Title: cobN (Aerobic cobaltochelatase subunit CobN) in Pseudomonas aeruginosa [Q9HZQ3]

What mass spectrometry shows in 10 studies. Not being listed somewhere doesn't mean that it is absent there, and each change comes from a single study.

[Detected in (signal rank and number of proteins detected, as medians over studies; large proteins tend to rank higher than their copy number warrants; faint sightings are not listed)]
- pellicle biofilm  no. 440 of 1800 (1 study)
- cultured cells (Pseudomonas aeruginosa with Pseudomonas phage WCHPA-P1)  no. 1300 of 3400 (1 study)
- cultured cells  no. 1700 of 3500 (6 studies, 1200 to 2500)
- cultured cells (Pseudomonas aeruginosa with Pseudomonas phage phiKZ)  no. 1700 of 3000 (2 studies, 1500 to 1900)

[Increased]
- Pseudomonas aeruginosa clinical isolate LESB58 grown in cation-adjusted Mueller-Hinton broth; carbenicillin (4 h) vs untreated 4 h control: 1.6× (n=4)
- Pseudomonas aeruginosa UCBPP-PA14 cells in MOPS minimal medium; nutrient-replete growth vs 48 h nitrogen starvation: 4.9× (n=4)

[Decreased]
- Pseudomonas aeruginosa clinical isolate LESB58 grown in cation-adjusted Mueller-Hinton broth; hydrogen peroxide (2 h) vs untreated 2 h control: 1.5× (n=4)